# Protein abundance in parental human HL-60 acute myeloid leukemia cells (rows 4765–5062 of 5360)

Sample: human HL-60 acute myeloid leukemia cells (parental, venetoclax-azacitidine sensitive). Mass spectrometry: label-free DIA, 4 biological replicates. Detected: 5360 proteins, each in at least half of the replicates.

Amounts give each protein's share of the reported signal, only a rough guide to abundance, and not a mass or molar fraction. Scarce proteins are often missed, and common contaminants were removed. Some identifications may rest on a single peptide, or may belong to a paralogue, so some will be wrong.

CHTF8	1.7 ppm
SLC4A2	1.7 ppm
CEP78	1.6 ppm
NCOA6	1.6 ppm
CARD19	1.6 ppm
NBAS	1.6 ppm
GYPC	1.6 ppm
ZNF121	1.6 ppm
GHDC	1.6 ppm
ZBTB21	1.6 ppm
LYZ	1.6 ppm
SNRPB	1.6 ppm
MSL3	1.6 ppm
MAN2C1	1.6 ppm
SWT1	1.6 ppm
GABPB2	1.6 ppm
TATDN2	1.6 ppm
ENC1	1.6 ppm
HELZ	1.6 ppm
MAP3K7	1.6 ppm
SNX14	1.6 ppm
RPS6KB1	1.6 ppm
EYA3	1.6 ppm
UBR3	1.6 ppm
CNOT6L	1.6 ppm
SLC35F6	1.5 ppm
NHEJ1	1.5 ppm
DNA2	1.5 ppm
GAN	1.5 ppm
CRELD2	1.5 ppm
XRN2	1.5 ppm
SCYL1	1.5 ppm
HLA-A	1.5 ppm
ARSA	1.5 ppm
FAM98C	1.5 ppm
TRIM33	1.5 ppm
RNF169	1.5 ppm
C6orf52	1.5 ppm
PI4K2B	1.5 ppm
SUV39H2	1.5 ppm
SLC37A4	1.5 ppm
BET1L	1.5 ppm
CD46	1.5 ppm
CHSY3	1.5 ppm
TRPC4AP	1.5 ppm
TP53BP1	1.5 ppm
CDK2AP1	1.5 ppm
TMC8	1.5 ppm
EVL	1.5 ppm
SLC25A52/SLC25A51	1.5 ppm
SBF1	1.5 ppm
CNNM4	1.5 ppm
GON4L/YY1AP1	1.5 ppm
ARHGAP23	1.5 ppm
NUP50	1.5 ppm
SPATS2L	1.5 ppm
PRUNE1	1.5 ppm
STARD3	1.5 ppm
TAF3	1.5 ppm
WDR35	1.5 ppm
CPT1A	1.5 ppm
USP38	1.4 ppm
ZNF217	1.4 ppm
ORMDL3	1.4 ppm
SNF8	1.4 ppm
FYCO1	1.4 ppm
TNIK	1.4 ppm
PDLIM2	1.4 ppm
TMBIM6	1.4 ppm
NAAA	1.4 ppm
LACTB	1.4 ppm
KAT5	1.4 ppm
ADAT3	1.4 ppm
ASB6	1.4 ppm
MYLK	1.4 ppm
TREX1	1.4 ppm
PHF19	1.4 ppm
GIT1	1.4 ppm
AGTPBP1	1.4 ppm
ATF2	1.4 ppm
RPAP2	1.4 ppm
KDM5A	1.4 ppm
BNIP2	1.4 ppm
GLE1	1.4 ppm
MCRS1	1.4 ppm
PABPC4	1.4 ppm
TYW5	1.4 ppm
ZGPAT	1.4 ppm
ANO6	1.4 ppm
FAT1	1.4 ppm
EEF1AKMT2	1.4 ppm
DGUOK	1.4 ppm
CAGE1	1.3 ppm
E2F3	1.3 ppm
CENPO	1.3 ppm
SEC22A	1.3 ppm
RNASEL	1.3 ppm
COMTD1	1.3 ppm
NLRX1	1.3 ppm
HPS5	1.3 ppm
STRN4	1.3 ppm
NAB1	1.3 ppm
ATP6V0C	1.3 ppm
MTFR1L	1.3 ppm
TKTL1	1.3 ppm
SLC3A2	1.3 ppm
MTRF1	1.3 ppm
HMGN3	1.3 ppm
COMMD9	1.3 ppm
STBD1	1.3 ppm
PRMT7	1.3 ppm
CCNY	1.3 ppm
MTG2	1.3 ppm
SIGIRR	1.3 ppm
OTUD7B	1.3 ppm
MAF1	1.3 ppm
EME1	1.3 ppm
PCYOX1L	1.3 ppm
ZBTB2	1.3 ppm
CTSZ	1.3 ppm
SHC1	1.3 ppm
CEP63	1.3 ppm
CD82	1.3 ppm
CCDC25	1.3 ppm
ACIN1	1.3 ppm
ADAM15	1.3 ppm
PRKCB	1.2 ppm
SLC12A9	1.2 ppm
GFER	1.2 ppm
TLE3	1.2 ppm
MYL6	1.2 ppm
MICU1	1.2 ppm
UBASH3A	1.2 ppm
TRAF3IP3	1.2 ppm
IL27RA	1.2 ppm
XXYLT1	1.2 ppm
CRTC2	1.2 ppm
BRD9	1.2 ppm
SSBP4	1.2 ppm
STAG3	1.2 ppm
PRAME	1.2 ppm
ATF7	1.2 ppm
NAB2	1.2 ppm
SELENOT	1.2 ppm
ETS1	1.2 ppm
CASP10	1.2 ppm
GATM	1.2 ppm
ACSF2	1.2 ppm
TEX2	1.2 ppm
TMEM131L	1.2 ppm
PDPK1/PDPK2P	1.1 ppm
TSC1	1.1 ppm
HAUS7	1.1 ppm
CD109	1.1 ppm
FAM111A	1.1 ppm
CHD7	1.1 ppm
SLC19A1	1.1 ppm
METTL16	1.1 ppm
CNPY4	1.1 ppm
HEMK2	1.1 ppm
PATZ1	1.1 ppm
EFL1	1.1 ppm
MAPK3	1.1 ppm
SLC27A2	1.1 ppm
CGAS	1.1 ppm
COQ6	1.1 ppm
JAG1	1.1 ppm
LYST	1.1 ppm
SCOC	1.1 ppm
SIL1	1.1 ppm
ERO1B	1.1 ppm
CSNK1G1	1.1 ppm
SELENOS	1.1 ppm
DTX3L	1.1 ppm
BABAM2	1.1 ppm
SLC16A10	1.1 ppm
ARL14EP	1.1 ppm
PCDHB18P	1.1 ppm
PARVB/PARVA	1.1 ppm
C2orf76	1.1 ppm
MBNL3	1.1 ppm
GZF1	1.1 ppm
MYB	1.1 ppm
MCCC2	1.1 ppm
PTPRK	1.1 ppm
USP47	1.1 ppm
WRAP53	1.1 ppm
HMGA2	1.1 ppm
KYAT1	1.1 ppm
PCCB	1.1 ppm
PKMYT1	1.1 ppm
DNM1	1.1 ppm
GUK1	1.1 ppm
SP3	1 ppm
CCDC168	1 ppm
ATP6AP2	1 ppm
CACUL1	1 ppm
SHARPIN	1 ppm
MED15	1 ppm
USP3	1 ppm
MOB4	1 ppm
BPGM	1 ppm
NEMP1	1 ppm
MYEF2	1 ppm
BLOC1S6	1 ppm
DTL	1 ppm
MSL2	1 ppm
MAFG	1 ppm
ARRB1	1 ppm
PANK1	1 ppm
WAC	1 ppm
LYN	1 ppm
PROSER1	1 ppm
LRBA	0.99 ppm
MUTYH	0.99 ppm
TYROBP	0.99 ppm
ITFG2	0.99 ppm
CENPX	0.99 ppm
TRIP10	0.98 ppm
USP28	0.98 ppm
EDF1	0.97 ppm
PRKCH/PRKCE	0.97 ppm
PANX1	0.97 ppm
NUDT8	0.97 ppm
CABIN1	0.96 ppm
L3HYPDH	0.96 ppm
SIRT3	0.95 ppm
SELPLG	0.95 ppm
GEMIN2	0.95 ppm
RHOBTB3	0.95 ppm
DCTN5	0.95 ppm
SMG7	0.95 ppm
PEDS1	0.95 ppm
CLCN3	0.94 ppm
VARS2	0.94 ppm
MDP1	0.94 ppm
CUL4B	0.94 ppm
PLD1	0.93 ppm
RAD51AP1	0.93 ppm
GAA	0.93 ppm
TOMM6	0.93 ppm
COX18	0.93 ppm
CCDC71L	0.92 ppm
STRAP	0.91 ppm
NPAT	0.91 ppm
SNRNP35	0.91 ppm
TRIM27	0.91 ppm
WDR47	0.9 ppm
RPS6KA2	0.9 ppm
SIRT5	0.9 ppm
ITPRID2	0.89 ppm
PRADC1	0.89 ppm
MBD4	0.89 ppm
CDC7	0.89 ppm
MASTL	0.89 ppm
TFCP2	0.88 ppm
C3	0.88 ppm
ABRAXAS1	0.87 ppm
ANKRD28	0.87 ppm
TROAP	0.86 ppm
RASAL3	0.86 ppm
KCTD5	0.86 ppm
PTPRF	0.86 ppm
DTWD1	0.86 ppm
TAOK2	0.86 ppm
SPATS2	0.86 ppm
PARP14	0.85 ppm
RNPS1	0.85 ppm
RAB12	0.84 ppm
NFX1	0.84 ppm
VKORC1L1	0.83 ppm
FES	0.83 ppm
MAP2K5	0.83 ppm
CTBS	0.83 ppm
SPTAN1	0.83 ppm
VDAC3	0.82 ppm
CAST	0.82 ppm
MAEA	0.82 ppm
OFD1	0.81 ppm
SP100	0.81 ppm
ANKFY1	0.81 ppm
ZBED1	0.81 ppm
ANP32E	0.81 ppm
UBAP1	0.81 ppm
ZNF574	0.8 ppm
KMT2C	0.79 ppm
RECQL5	0.79 ppm
YIF1A	0.79 ppm
DGKZ	0.78 ppm
XYLT2	0.78 ppm
LPL	0.78 ppm
MFN1	0.77 ppm
OSBPL5	0.77 ppm
PHACTR4	0.77 ppm
ARMH3	0.77 ppm
CYBB	0.77 ppm
CT45A6/CT45A5/CT45A10/…	0.77 ppm
GOLGB1	0.76 ppm